== Proteome of Yarrowia lipolytica W29 cells 8 h into a culture time course (rows 1–188 of 4140) ==

Yarrowia lipolytica is an oleaginous yeast widely engineered to make lipids and fatty acids. Whole cells of the wild-type strain W29 were sampled 8 h into a culture followed over several days. Soluble proteins were extracted after bead-beating in urea, and the lipid-rich layer was discarded. Peptides were TMTpro-labelled and searched against a strain-specific protein database.

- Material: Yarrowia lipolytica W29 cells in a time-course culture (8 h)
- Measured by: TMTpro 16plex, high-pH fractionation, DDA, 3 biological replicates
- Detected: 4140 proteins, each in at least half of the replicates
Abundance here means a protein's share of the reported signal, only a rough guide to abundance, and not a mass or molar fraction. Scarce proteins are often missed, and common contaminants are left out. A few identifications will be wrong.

Id	Protein	Amount (ppm)
YALI_ATCC20460_E005320.1	Note:Similar to MET6 5-methyltetrahydropteroyltriglutamate--homocysteine methyltransferase (Candida albicans (strain SC5314 / ATCC MYA-2876))	7300
YALI_ATCC20460_C003740.1	Note:Similar to TEF Elongation factor 1-alpha (Yarrowia lipolytica (strain CLIB 122 / E 150))	6800
GPD	Note:Similar to GPD Glyceraldehyde-3-phosphate dehydrogenase (Yarrowia lipolytica (strain CLIB 122 / E 150))	4900
YALI_ATCC20460_A000120.1	Note:Similar to EFT1 Elongation factor 2 (Komagataella pastoris)	4500
YALI_ATCC20460_D009090.1	Note:Similar to HSA1 Heat shock protein 70 1 (Pichia angusta)	4500
YALI_ATCC20460_E005540.1	Note:Similar to CEF3 Elongation factor 3 (Candida albicans (strain SC5314 / ATCC MYA-2876))	4200
SCP2	Note:Similar to SCP2 Fatty acid-binding protein (Yarrowia lipolytica (strain CLIB 122 / E 150))	4000
YALI_ATCC20460_A000040.1	Note:Similar to SSB1 Ribosome-associated molecular chaperone SSB1 (Candida albicans (strain WO-1))	4000
YALI_ATCC20460_B002450.1	Note:Similar to OYE2 NADPH dehydrogenase 2 (Saccharomyces cerevisiae (strain ATCC 204508 / S288c))	3400
YALI_ATCC20460_B008830.1	Note:Similar to vgl1 Vigilin 1 (Schizosaccharomyces pombe (strain 972 / ATCC 24843))	3300
KAR2	Note:Similar to KAR2 Endoplasmic reticulum chaperone BiP (Yarrowia lipolytica (strain CLIB 122 / E 150))	3300
YALI_ATCC20460_C006690.1	Note:Similar to SSC1 Import motor subunit, mitochondrial (Saccharomyces cerevisiae (strain ATCC 204508 / S288c))	3200
YALI_ATCC20460_A006920.1	Note:Similar to btcD Alpha-ketoglutarate-dependent dioxygenase btcD (Neocamarosporium betae)	3100
ENO	Note:Similar to ENO Enolase (Yarrowia lipolytica (strain CLIB 122 / E 150))	3000
POT1	Note:Similar to POT1 3-ketoacyl-CoA thiolase, peroxisomal (Yarrowia lipolytica (strain CLIB 122 / E 150))	2900
YALI_ATCC20460_C003150.1	Note:Similar to HSP90 Heat shock protein 90 homolog (Candida albicans (strain SC5314 / ATCC MYA-2876))	2900
YALI_ATCC20460_F001230.1	Note:Similar to HSP60 Heat shock protein 60, mitochondrial (Candida albicans (strain SC5314 / ATCC MYA-2876))	2900
YALI_ATCC20460_B008890.1	Note:Similar to YALI0B21846g 4-hydroxyphenylpyruvate dioxygenase (Yarrowia lipolytica (strain CLIB 122 / E 150))	2900
FAS1	Note:Similar to FAS1 Fatty acid synthase subunit beta (Yarrowia lipolytica (strain CLIB 122 / E 150))	2800
YALI_ATCC20460_B007870.1	Note:Similar to FAS2 Fatty acid synthase subunit alpha (Candida albicans)	2800
YALI_ATCC20460_D003880.1	Note:Similar to ACO1 Aconitate hydratase, mitochondrial (Saccharomyces cerevisiae (strain ATCC 204508 / S288c))	2700
MFE2	Note:Similar to fox-2 Peroxisomal hydratase-dehydrogenase-epimerase (Neurospora crassa (strain ATCC 24698 / 74-OR23-1A / CBS 708.71 / DSM 1257 / FGSC 987))	2700
YALI_ATCC20460_C004620.1	Note:Similar to ACC1 Acetyl-CoA carboxylase (Saccharomyces cerevisiae (strain ATCC 204508 / S288c))	2600
YALI_ATCC20460_E005530.1	Note:Similar to MSI3 Heat shock protein homolog SSE1 (Candida albicans (strain SC5314 / ATCC MYA-2876))	2500
PYK1	Note:Similar to PYK1 Pyruvate kinase (Yarrowia lipolytica (strain CLIB 122 / E 150))	2500
YALI_ATCC20460_B008950.1	Note:Similar to PMA1 Plasma membrane ATPase 1 (Saccharomyces cerevisiae (strain ATCC 204508 / S288c))	2500
YALI_ATCC20460_F007800.1	Note:Similar to SPAC26F1.07 Uncharacterized oxidoreductase C26F1.07 (Schizosaccharomyces pombe (strain 972 / ATCC 24843))	2500
ATP1	Note:Similar to ATP1 ATP synthase subunit alpha, mitochondrial (Yarrowia lipolytica (strain CLIB 122 / E 150))	2500
PDH1	Note:Similar to PDH1 2-methylcitrate dehydratase, mitochondrial (Yarrowia lipolytica (strain CLIB 122 / E 150))	2400
YALI_ATCC20460_E003960.1	Note:Similar to URA2 Multifunctional protein URA2 (Saccharomyces cerevisiae (strain ATCC 204508 / S288c))	2400
YALI_ATCC20460_E011370.1	Note:Similar to HSP104 Heat shock protein 104 (Saccharomyces cerevisiae (strain ATCC 204508 / S288c))	2400
YALI_ATCC20460_E010590.1	Note:Similar to FBA1 Fructose-bisphosphate aldolase 1 (Paracoccidioides lutzii (strain ATCC MYA-826 / Pb01))	2300
YALI_ATCC20460_B003280.1	Note:Similar to PACTB Acetyl-CoA acetyltransferase IB (Candida tropicalis)	2300
YALI_ATCC20460_B005570.1	Note:Similar to RPP0 Large ribosomal subunit protein uL10 (Saccharomyces cerevisiae (strain ATCC 204508 / S288c))	2300
YALI_ATCC20460_E001360.1	Note:Similar to Protein disulfide-isomerase (Humicola insolens)	2300
YALI_ATCC20460_E003990.1	Note:Similar to gdh-1 NAD-specific glutamate dehydrogenase (Neurospora crassa (strain ATCC 24698 / 74-OR23-1A / CBS 708.71 / DSM 1257 / FGSC 987))	2300
ATP2	Note:Similar to ATP2 ATP synthase subunit beta, mitochondrial (Yarrowia lipolytica (strain CLIB 122 / E 150))	2300
YALI_ATCC20460_F005140.1	Note:Similar to CDC48 Cell division control protein 48 (Saccharomyces cerevisiae (strain ATCC 204508 / S288c))	2200
YALI_ATCC20460_B005510.1	Note:Similar to L-sorbose 1-dehydrogenase (Gluconobacter oxydans)	2200
YALI_ATCC20460_E000520.1	Note:Similar to MIS1 C-1-tetrahydrofolate synthase, mitochondrial (Saccharomyces cerevisiae (strain ATCC 204508 / S288c))	2200
YALI_ATCC20460_C003480.1	Note:Similar to vip1 Protein vip1 (Schizosaccharomyces pombe (strain 972 / ATCC 24843))	2100
YALI_ATCC20460_C003690.1	Note:Similar to STI1 Heat shock protein STI1 (Saccharomyces cerevisiae (strain ATCC 204508 / S288c))	2100
YALI_ATCC20460_F008860.1	Note:Similar to PRD1 Saccharolysin (Saccharomyces cerevisiae (strain ATCC 204508 / S288c))	2100
YALI_ATCC20460_B008280.1	Note:Similar to RPS19B Small ribosomal subunit protein eS19B (Saccharomyces cerevisiae (strain ATCC 204508 / S288c))	2100
YALI_ATCC20460_C008190.1	Note:Similar to RPL3 Large ribosomal subunit protein uL3 (Candida albicans (strain SC5314 / ATCC MYA-2876))	2100
YALI_ATCC20460_C004590.1	Note:Similar to PIL1 Sphingolipid long chain base-responsive protein PIL1 (Saccharomyces cerevisiae (strain ATCC 204508 / S288c))	2100
PYC1	Note:Similar to PYC Pyruvate carboxylase (Pichia angusta)	2000
YALI_ATCC20460_F008730.1		2000
YALI_ATCC20460_F010390.1	Note:Similar to RPL8B Large ribosomal subunit protein eL8B (Candida albicans (strain SC5314 / ATCC MYA-2876))	2000
YALI_ATCC20460_B005720.1	Note:Similar to sam1 S-adenosylmethionine synthase (Schizosaccharomyces pombe (strain 972 / ATCC 24843))	2000
YALI_ATCC20460_D010670.1	Note:Similar to ALD4 Potassium-activated aldehyde dehydrogenase, mitochondrial (Saccharomyces cerevisiae (strain ATCC 204508 / S288c))	2000
YALI_ATCC20460_B008070.1	Note:Similar to glt1 Glutamate synthase	2000
SOD1	Note:Similar to SOD1 Superoxide dismutase	2000
YALI_ATCC20460_C005290.1	Note:Similar to gar1 D-galacturonate reductase (Hypocrea jecorina)	1900
YALI_ATCC20460_F012840.1	Note:Similar to CAT1 Peroxisomal catalase (Candida albicans (strain SC5314 / ATCC MYA-2876))	1900
YALI_ATCC20460_F000200.1	Note:Similar to glpK Glycerol kinase (Brucella anthropi (strain ATCC 49188 / DSM 6882 / CCUG 24695 / JCM 21032 / LMG 3331 / NBRC 15819 / NCTC 12168 / Alc 37))	1900
YALI_ATCC20460_A003380.1	Note:Similar to RPS7A Small ribosomal subunit protein eS7A (Saccharomyces cerevisiae (strain ATCC 204508 / S288c))	1900
YALI_ATCC20460_F004960.1	Note:Similar to SAH1 Adenosylhomocysteinase (Candida albicans (strain SC5314 / ATCC MYA-2876))	1900
YALI_ATCC20460_E002860.1	Note:Similar to TKL1 Transketolase (Kluyveromyces lactis (strain ATCC 8585 / CBS 2359 / DSM 70799 / NBRC 1267 / NRRL Y-1140 / WM37))	1800
YALI_ATCC20460_D007270.1	Note:Similar to FAA1 Long-chain-fatty-acid--CoA ligase 1 (Saccharomyces cerevisiae (strain ATCC 204508 / S288c))	1800
YALI_ATCC20460_D008500.1	Note:Similar to CTHT_0048590 Dihydrolipoamide dehydrogenase (Chaetomium thermophilum (strain DSM 1495 / CBS 144.50 / IMI 039719))	1800
YALI_ATCC20460_A003830.1	Note:Similar to SPBC460.04c Putative alpha-ketoglutarate-dependent sulfonate dioxygenase (Schizosaccharomyces pombe (strain 972 / ATCC 24843))	1800
YALI_ATCC20460_C000200.1	Note:Similar to PAB1 Polyadenylate-binding protein, cytoplasmic and nuclear (Yarrowia lipolytica (strain CLIB 122 / E 150))	1800
YALI_ATCC20460_E008220.1	Note:Similar to MIP11 MST50-interacting protein 11 (Pyricularia oryzae (strain 70-15 / ATCC MYA-4617 / FGSC 8958))	1800
YALI_ATCC20460_F006500.1	Note:Similar to tal1 Transaldolase (Schizosaccharomyces pombe (strain 972 / ATCC 24843))	1800
YALI_ATCC20460_E005900.1	Note:Similar to MDH1 Malate dehydrogenase, cytoplasmic (Candida albicans (strain SC5314 / ATCC MYA-2876))	1800
RPS4	Note:Similar to RPS4 Small ribosomal subunit protein eS4 (Yarrowia lipolytica (strain CLIB 122 / E 150))	1800
YALI_ATCC20460_D003380.1	Note:Similar to ACT1 Actin (Yarrowia lipolytica (strain CLIB 122 / E 150))	1800
YALI_ATCC20460_F010630.1	Note:Similar to HSA1 Heat shock protein 70 1 (Pichia angusta)	1700
YALI_ATCC20460_B003590.1	Note:Similar to NUM1 Nuclear migration protein NUM1 (Saccharomyces cerevisiae (strain ATCC 204508 / S288c))	1700
YALI_ATCC20460_B005550.1	Note:Similar to app1 Protein app1 (Schizosaccharomyces pombe (strain 972 / ATCC 24843))	1700
YALI_ATCC20460_E009720.1	Note:Similar to RPS3 Small ribosomal subunit protein uS3 (Saccharomyces cerevisiae (strain ATCC 204508 / S288c))	1700
YALI_ATCC20460_C006510.1	Note:Similar to ICL1 Isocitrate lyase (Yarrowia lipolytica (strain CLIB 122 / E 150))	1700
YALI_ATCC20460_F012390.1	Note:Similar to ADE6 Phosphoribosylformylglycinamidine synthase (Saccharomyces cerevisiae (strain ATCC 204508 / S288c))	1700
PGK1	Note:Similar to PGK1 Phosphoglycerate kinase (Yarrowia lipolytica (strain CLIB 122 / E 150))	1700
ALA1	Note:Similar to ALA1 Alanine--tRNA ligase (Candida albicans (strain SC5314 / ATCC MYA-2876))	1700
YALI_ATCC20460_B007920.1	Note:Similar to YOL057W Probable dipeptidyl peptidase 3 (Saccharomyces cerevisiae (strain ATCC 204508 / S288c))	1700
YALI_ATCC20460_E001240.1	Note:Similar to YALI0E02684g 2-methylcitrate synthase, mitochondrial (Yarrowia lipolytica (strain CLIB 122 / E 150))	1700
YALI_ATCC20460_B005040.1	Note:Similar to RPS16 Small ribosomal subunit protein uS9 (Candida glabrata (strain ATCC 2001 / BCRC 20586 / JCM 3761 / NBRC 0622 / NRRL Y-65 / CBS 138))	1700
YALI_ATCC20460_C002410.1	Note:Similar to yfmJ Putative NADP-dependent oxidoreductase YfmJ (Bacillus subtilis (strain 168))	1600
YALI_ATCC20460_F006080.1	Note:Similar to EIS1 Eisosome protein 1 (Candida glabrata (strain ATCC 2001 / BCRC 20586 / JCM 3761 / NBRC 0622 / NRRL Y-65 / CBS 138))	1600
YALI_ATCC20460_F011340.1	Note:Protein of unknown function	1600
YALI_ATCC20460_D006700.1	Note:Similar to MDH1 Malate dehydrogenase, mitochondrial (Saccharomyces cerevisiae (strain ATCC 204508 / S288c))	1600
POX2	Note:Similar to POX2 Acyl-coenzyme A oxidase 2 (Yarrowia lipolytica (strain CLIB 122 / E 150))	1600
YALI_ATCC20460_D004600.1	Note:Similar to MET5 Sulfite reductase	1600
YALI_ATCC20460_E010120.1	Note:Similar to CDC60 Leucine--tRNA ligase, cytoplasmic (Saccharomyces cerevisiae (strain ATCC 204508 / S288c))	1600
YALI_ATCC20460_E008430.1	Note:Similar to RPS20 Small ribosomal subunit protein uS10 (Candida albicans (strain SC5314 / ATCC MYA-2876))	1600
ATP3	Note:Similar to ATP3 ATP synthase subunit gamma, mitochondrial (Yarrowia lipolytica (strain CLIB 122 / E 150))	1600
TPI1	Note:Similar to TPI1 Triosephosphate isomerase (Yarrowia lipolytica (strain CLIB 122 / E 150))	1600
nuam		1600
YALI_ATCC20460_E014370.1	Note:Similar to B14D6.310 Probable ATP-citrate synthase subunit 1 (Neurospora crassa (strain ATCC 24698 / 74-OR23-1A / CBS 708.71 / DSM 1257 / FGSC 987))	1600
YALI_ATCC20460_F010410.1	Note:Similar to RPL2 Large ribosomal subunit protein uL2 (Candida albicans (strain SC5314 / ATCC MYA-2876))	1600
YALI_ATCC20460_E006730.1	Note:Similar to SHM2 Serine hydroxymethyltransferase, cytosolic (Candida albicans (strain SC5314 / ATCC MYA-2876))	1600
YALI_ATCC20460_C002690.1	Note:Similar to RPL4B Large ribosomal subunit protein uL4 (Candida albicans (strain SC5314 / ATCC MYA-2876))	1600
YALI_ATCC20460_C006740.1	Note:Similar to CSR1 Phosphatidylinositol transfer protein CSR1 (Eremothecium gossypii (strain ATCC 10895 / CBS 109.51 / FGSC 9923 / NRRL Y-1056))	1600
RPS1	Note:Similar to RPS1 Small ribosomal subunit protein eS1 (Yarrowia lipolytica (strain CLIB 122 / E 150))	1500
OLA1	Note:Similar to OLA1 Obg-like ATPase 1 (Saccharomyces cerevisiae (strain ATCC 204508 / S288c))	1500
RPS6	Note:Similar to RPS6 Small ribosomal subunit protein eS6 (Yarrowia lipolytica (strain CLIB 122 / E 150))	1500
YALI_ATCC20460_D001270.1	Note:Similar to ILV5 Ketol-acid reductoisomerase, mitochondrial (Saccharomyces cerevisiae (strain ATCC 204508 / S288c))	1500
YALI_ATCC20460_F004230.1	Note:Similar to UBI3 Ubiquitin-ribosomal protein eS31 fusion protein (Candida albicans (strain SC5314 / ATCC MYA-2876))	1500
YALI_ATCC20460_A005140.1	Note:Similar to CHC1 Clathrin heavy chain (Saccharomyces cerevisiae (strain ATCC 204508 / S288c))	1500
YALI_ATCC20460_E011030.1	Note:Similar to YALI0E27071g Translationally-controlled tumor protein homolog (Yarrowia lipolytica (strain CLIB 122 / E 150))	1500
MET3	Note:Similar to MET3 Sulfate adenylyltransferase (Yarrowia lipolytica (strain CLIB 122 / E 150))	1500
YALI_ATCC20460_C004650.1	Note:Similar to RPS10 Small ribosomal subunit protein eS10 (Candida albicans (strain SC5314 / ATCC MYA-2876))	1400
YALI_ATCC20460_E009260.1	Note:Similar to gsdA Glucose-6-phosphate 1-dehydrogenase (Emericella nidulans (strain FGSC A4 / ATCC 38163 / CBS 112.46 / NRRL 194 / M139))	1400
YALI_ATCC20460_A005110.4	Note:Protein of unknown function	1400
YALI_ATCC20460_E008350.1	Note:Similar to 4CL1 4-coumarate--CoA ligase 1 (Solanum tuberosum)	1400
YALI_ATCC20460_B005490.1	Note:Similar to Gpd2 Glycerol-3-phosphate dehydrogenase, mitochondrial (Mus musculus)	1400
YALI_ATCC20460_C003810.1	Note:Similar to STM1 Ribosome-associated protein STM1 (Candida albicans (strain SC5314 / ATCC MYA-2876))	1400
YALI_ATCC20460_D002300.1	Note:Similar to rps-14 Small ribosomal subunit protein uS11 (Caenorhabditis elegans)	1400
YALI_ATCC20460_E005910.1	Note:Protein of unknown function	1400
YALI_ATCC20460_A006100.1	Note:Similar to crn1 Coronin-like protein crn1 (Schizosaccharomyces pombe (strain 972 / ATCC 24843))	1400
YALI_ATCC20460_D000700.1	Note:Similar to YNL134C Uncharacterized protein YNL134C (Saccharomyces cerevisiae (strain ATCC 204508 / S288c))	1400
YALI_ATCC20460_D010020.1	Note:Similar to SPAC22A12.16 Probable ATP-citrate synthase subunit 2 (Schizosaccharomyces pombe (strain 972 / ATCC 24843))	1400
MBF1	Note:Similar to MBF1 Putative multi-protein-binding factor 1 (Yarrowia lipolytica (strain CLIB 122 / E 150))	1400
YALI_ATCC20460_F001790.1	Note:Similar to SPAC458.02c Uncharacterized protein C458.02c (Schizosaccharomyces pombe (strain 972 / ATCC 24843))	1400
YALI_ATCC20460_C009320.1	Note:Similar to snz1 Probable pyridoxal 5'-phosphate synthase subunit PDX1 (Schizosaccharomyces pombe (strain 972 / ATCC 24843))	1400
YALI_ATCC20460_A004440.1	Note:Similar to pep Mitochondrial-processing peptidase subunit beta (Neurospora crassa (strain ATCC 24698 / 74-OR23-1A / CBS 708.71 / DSM 1257 / FGSC 987))	1400
YALI_ATCC20460_B000530.1	Note:Similar to LEU1 3-isopropylmalate dehydratase (Saccharomyces cerevisiae (strain ATCC 204508 / S288c))	1400
YALI_ATCC20460_C001490.1	Note:Similar to RPS25B Small ribosomal subunit protein eS25 (Candida albicans (strain SC5314 / ATCC MYA-2876))	1400
YALI_ATCC20460_F007440.1	Note:Similar to DUG1 Cys-Gly metallodipeptidase DUG1 (Candida albicans (strain SC5314 / ATCC MYA-2876))	1300
TIF32	Note:Similar to TIF32 Eukaryotic translation initiation factor 3 subunit A (Yarrowia lipolytica (strain CLIB 122 / E 150))	1300
YALI_ATCC20460_E006900.1	Note:Similar to XPT1 Xanthine phosphoribosyltransferase 1 (Saccharomyces cerevisiae (strain ATCC 204508 / S288c))	1300
YALI_ATCC20460_C008110.1	Note:Similar to YHB1 Flavohemoprotein (Candida albicans (strain SC5314 / ATCC MYA-2876))	1300
YALI_ATCC20460_B004050.1	Note:Similar to SRV2 Adenylyl cyclase-associated protein (Saccharomyces cerevisiae (strain ATCC 204508 / S288c))	1300
YALI_ATCC20460_B000870.1	Note:Similar to Got2 Aspartate aminotransferase, mitochondrial (Mus musculus)	1300
HTB1	Note:Similar to HTB1 Histone H2B (Yarrowia lipolytica (strain CLIB 122 / E 150))	1300
YALI_ATCC20460_C002660.1	Note:Similar to FUMR Fumarate hydratase, mitochondrial (Rhizopus oryzae)	1300
YALI_ATCC20460_B004890.1	Note:Similar to SSZ1 Ribosome-associated complex subunit SSZ1 (Saccharomyces cerevisiae (strain ATCC 204508 / S288c))	1300
YALI_ATCC20460_E008610.1	Note:Similar to ARO8 Aromatic/aminoadipate aminotransferase 1 (Saccharomyces cerevisiae (strain ATCC 204508 / S288c))	1300
YALI_ATCC20460_F012330.1	Note:Similar to ish1 Stress response protein ish1 (Schizosaccharomyces pombe (strain 972 / ATCC 24843))	1300
YALI_ATCC20460_E007250.1	Note:Protein of unknown function	1300
YALI_ATCC20460_E002690.1	Note:Similar to UBA1 Ubiquitin-activating enzyme E1 1 (Candida albicans (strain WO-1))	1300
YALI_ATCC20460_F001830.1	Note:Similar to IDP1 Isocitrate dehydrogenase	1300
YALI_ATCC20460_F001150.1	Note:Similar to SES1 Serine--tRNA ligase, cytoplasmic (Candida albicans (strain SC5314 / ATCC MYA-2876))	1300
YALI_ATCC20460_F003990.1	Note:Similar to swoH Nucleoside diphosphate kinase (Emericella nidulans (strain FGSC A4 / ATCC 38163 / CBS 112.46 / NRRL 194 / M139))	1300
YALI_ATCC20460_B003150.1	Note:Similar to SUP35 Eukaryotic peptide chain release factor GTP-binding subunit (Candida maltosa)	1300
YALI_ATCC20460_F009660.1	Note:Similar to JLP1 Alpha-ketoglutarate-dependent sulfonate dioxygenase (Saccharomyces cerevisiae (strain ATCC 204508 / S288c))	1300
YALI_ATCC20460_F010710.1	Note:Similar to RPL25 Large ribosomal subunit protein uL23 (Cyberlindnera jadinii)	1300
YALI_ATCC20460_E001090.1	Note:Similar to HYR1 Glutathione peroxidase-like peroxiredoxin HYR1 (Saccharomyces cerevisiae (strain ATCC 204508 / S288c))	1300
YALI_ATCC20460_B005780.1	Note:Similar to APE2 Aminopeptidase 2, mitochondrial (Saccharomyces cerevisiae (strain ATCC 204508 / S288c))	1300
YALI_ATCC20460_E006480.1	Note:Similar to acuE Malate synthase, glyoxysomal (Emericella nidulans (strain FGSC A4 / ATCC 38163 / CBS 112.46 / NRRL 194 / M139))	1300
YALI_ATCC20460_D004620.1	Note:Similar to CCT8 T-complex protein 1 subunit theta (Saccharomyces cerevisiae (strain ATCC 204508 / S288c))	1300
YALI_ATCC20460_F006790.1	Note:Similar to KRS1 Lysine--tRNA ligase, cytoplasmic (Saccharomyces cerevisiae (strain ATCC 204508 / S288c))	1200
YALI_ATCC20460_F010250.1		1200
YALI_ATCC20460_E012570.1	Note:Similar to RPL32 Large ribosomal subunit protein eL32 (Saccharomyces cerevisiae (strain ATCC 204508 / S288c))	1200
YALI_ATCC20460_F010150.1	Note:Similar to RPL20B Large ribosomal subunit protein eL20 (Candida albicans (strain SC5314 / ATCC MYA-2876))	1200
SEC31	Note:Similar to SEC31 Protein transport protein SEC31 (Yarrowia lipolytica (strain CLIB 122 / E 150))	1200
YALI_ATCC20460_F005710.1	Note:Similar to IPP1 Inorganic pyrophosphatase (Yarrowia lipolytica (strain CLIB 122 / E 150))	1200
YALI_ATCC20460_A003060.1	Note:Similar to TFP1 V-type proton ATPase catalytic subunit A (Candida albicans (strain SC5314 / ATCC MYA-2876))	1200
YALI_ATCC20460_D008440.1	Note:Similar to RPS18 Small ribosomal subunit protein uS13 (Candida albicans (strain SC5314 / ATCC MYA-2876))	1200
YALI_ATCC20460_F010020.1	Note:Similar to Aldh3a1 Aldehyde dehydrogenase, dimeric NADP-preferring (Rattus norvegicus)	1200
YALI_ATCC20460_F003350.1	Note:Similar to PGI1 Glucose-6-phosphate isomerase (Saccharomyces cerevisiae (strain ATCC 204508 / S288c))	1200
YALI_ATCC20460_A006910.1	Note:Similar to GLY1 Low-specificity L-threonine aldolase (Eremothecium gossypii (strain ATCC 10895 / CBS 109.51 / FGSC 9923 / NRRL Y-1056))	1200
DED1	Note:Similar to DED1 ATP-dependent RNA helicase DED1 (Yarrowia lipolytica (strain CLIB 122 / E 150))	1200
YALI_ATCC20460_C002720.1	Note:Similar to ANB1 Eukaryotic translation initiation factor 5A (Candida albicans (strain SC5314 / ATCC MYA-2876))	1200
AAC1	Note:Similar to PET9 ADP,ATP carrier protein 2 (Saccharomyces cerevisiae (strain ATCC 204508 / S288c))	1200
YALI_ATCC20460_F004190.1	Note:Similar to EFB1 Elongation factor 1-beta (Candida albicans (strain WO-1))	1200
YALI_ATCC20460_A000800.1	Note:Similar to UGP1 UTP--glucose-1-phosphate uridylyltransferase (Candida albicans (strain SC5314 / ATCC MYA-2876))	1200
YALI_ATCC20460_D011290.1	Note:Similar to ARG1 Argininosuccinate synthase (Saccharomyces cerevisiae (strain ATCC 204508 / S288c))	1200
YALI_ATCC20460_C001970.1	Note:Similar to RPS28B Small ribosomal subunit protein eS28 (Candida albicans (strain SC5314 / ATCC MYA-2876))	1200
YALI_ATCC20460_D008870.1	Note:Similar to tea1 Tip elongation aberrant protein 1 (Schizosaccharomyces pombe (strain 972 / ATCC 24843))	1200
YALI_ATCC20460_E006020.1	Note:Similar to GRS1 Glycine--tRNA ligase 1, mitochondrial (Saccharomyces cerevisiae (strain ATCC 204508 / S288c))	1200
YALI_ATCC20460_F006060.1	Note:Similar to RPS17B Small ribosomal subunit protein eS17 (Candida albicans (strain SC5314 / ATCC MYA-2876))	1200
YALI_ATCC20460_E006740.1	Note:Similar to MET10 Sulfite reductase	1200
YALI_ATCC20460_C001940.1	Note:Similar to RPL34B Large ribosomal subunit protein eL34 (Candida albicans (strain SC5314 / ATCC MYA-2876))	1200
YALI_ATCC20460_D004230.1	Note:Similar to RPL23A Large ribosomal subunit protein uL14 (Candida albicans (strain SC5314 / ATCC MYA-2876))	1200
YALI_ATCC20460_D009810.1	Note:Protein of unknown function	1100
YALI_ATCC20460_F008490.1	Note:Similar to VAS1 Valine--tRNA ligase, mitochondrial (Saccharomyces cerevisiae (strain ATCC 204508 / S288c))	1100
EGD1	Note:Similar to EGD1 Nascent polypeptide-associated complex subunit beta (Yarrowia lipolytica (strain CLIB 122 / E 150))	1100
TIF1	Note:Similar to TIF1 ATP-dependent RNA helicase eIF4A (Yarrowia lipolytica (strain CLIB 122 / E 150))	1100
YALI_ATCC20460_F003600.1	Note:Protein of unknown function	1100
YALI_ATCC20460_B003360.1	Note:Similar to LHS1 Heat shock protein 70 homolog LHS1 (Saccharomyces cerevisiae (strain ATCC 204508 / S288c))	1100
YALI_ATCC20460_D008400.1	Note:Protein of unknown function	1100
YALI_ATCC20460_F006240.1	Note:Similar to YALI0F14839g Eukaryotic translation initiation factor 3 subunit D (Yarrowia lipolytica (strain CLIB 122 / E 150))	1100
YALI_ATCC20460_D005700.1	Note:Similar to RPS21B Small ribosomal subunit protein eS21 (Candida albicans (strain SC5314 / ATCC MYA-2876))	1100
YALI_ATCC20460_B002300.1	Note:Similar to RPL27A Large ribosomal subunit protein eL27A (Saccharomyces cerevisiae (strain ATCC 204508 / S288c))	1100
PAT1	Note:Similar to PAT1 Acetyl-CoA acetyltransferase (Yarrowia lipolytica (strain CLIB 122 / E 150))	1100
YALI_ATCC20460_E011310.1	Note:Similar to RPL6 Large ribosomal subunit protein eL6 (Candida albicans (strain SC5314 / ATCC MYA-2876))	1100
YALI_ATCC20460_F001980.1	Note:Similar to SPAC922.07c Putative aldehyde dehydrogenase-like protein C922.07c (Schizosaccharomyces pombe (strain 972 / ATCC 24843))	1100
YALI_ATCC20460_E008710.1	Note:Similar to RPL26B Large ribosomal subunit protein uL24B (Saccharomyces cerevisiae (strain ATCC 204508 / S288c))	1100
YALI_ATCC20460_E005420.1	Note:Similar to cdb4 Curved DNA-binding protein (Schizosaccharomyces pombe (strain 972 / ATCC 24843))	1100
YALI_ATCC20460_C004090.1	Note:Protein of unknown function	1100
YALI_ATCC20460_B008580.1	Note:Similar to GVP36 Protein GVP36 (Saccharomyces cerevisiae (strain ATCC 204508 / S288c))	1100
YALI_ATCC20460_A000320.1	Note:Similar to SPCC965.06 Putative voltage-gated potassium channel subunit beta (Schizosaccharomyces pombe (strain 972 / ATCC 24843))	1100
YALI_ATCC20460_C001820.1	Note:Similar to tif471 Eukaryotic translation initiation factor 4 gamma (Schizosaccharomyces pombe (strain 972 / ATCC 24843))	1100
ADE1	Note:Similar to ADE1 Bifunctional purine biosynthetic protein ADE1 (Yarrowia lipolytica (strain CLIB 122 / E 150))	1100
YALI_ATCC20460_A004090.1	Note:Similar to ASN2 Asparagine synthetase [glutamine-hydrolyzing] 2 (Saccharomyces cerevisiae (strain ATCC 204508 / S288c))	1100

The most abundant proteins include methionine synthase (MET6), translation elongation factors (EF-1α, EF-2, EF-3), glycolytic enzymes such as glyceraldehyde-3-phosphate dehydrogenase, enolase and pyruvate kinase, and Hsp70/Hsp90-family chaperones, as expected for growing yeast. Both fatty acid synthase subunits and acetyl-CoA carboxylase rank high, alongside peroxisomal β-oxidation enzymes (POT1 thiolase, MFE2). Values are each protein's share of the total measured intensity, not absolute amounts. Because membrane-rich and lipid-associated material was removed during clarification, membrane proteins may be under-represented.